Pcdhb16, Protocadherin beta 16 in Mus musculus

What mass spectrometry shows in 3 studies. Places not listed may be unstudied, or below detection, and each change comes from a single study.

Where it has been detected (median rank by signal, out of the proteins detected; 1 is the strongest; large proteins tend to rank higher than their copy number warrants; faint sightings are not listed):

- hippocampal neurons — #4900 of 8000 (1 study)

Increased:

- secreted proteins in concentrated culture supernatant of mouse 9091 pancreatic cancer cells | trametinib plus nintedanib (3 days) vs untreated | quantified only in 9091 day 3 (n=3)
- secreted proteins in concentrated culture supernatant of mouse 9091 pancreatic cancer cells | trametinib plus nintedanib (7 days) vs untreated | quantified only in 9091 day 7 (n=3)

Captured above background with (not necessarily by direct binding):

- biotinylated proteins captured from hippocampal CA1 pyramidal neurons of mice | PSD95 intrabody-TurboID vs control TurboID, wild-type mice, 1 month | quantified only in WT 1m PSD95 (n=4)
- biotinylated proteins captured from hippocampal CA1 pyramidal neurons of mice | PSD95 intrabody-TurboID vs control TurboID, AppNL-G-F mice, 1 month | quantified only in APP 1m PSD95 (n=4)
- biotinylated proteins captured from hippocampal CA1 of mice | PSD95-TurboID in stratum radiatum vs control TurboID | quantified only in Stratum radiatum (n=4)